**Equus caballus CPN1 – Carboxypeptidase N catalytic chain**

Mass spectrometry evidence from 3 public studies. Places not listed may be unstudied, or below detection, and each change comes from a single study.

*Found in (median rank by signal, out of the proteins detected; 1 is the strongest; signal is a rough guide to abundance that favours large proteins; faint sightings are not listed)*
- seminal plasma; rank 120 of 550 (1 study)
- synovial fluid; rank 270 of 670 (1 study)

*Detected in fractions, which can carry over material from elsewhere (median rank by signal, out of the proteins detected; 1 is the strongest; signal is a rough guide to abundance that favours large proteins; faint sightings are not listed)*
- blood plasma, depleted of abundant proteins; rank 92 of 930 (1 study)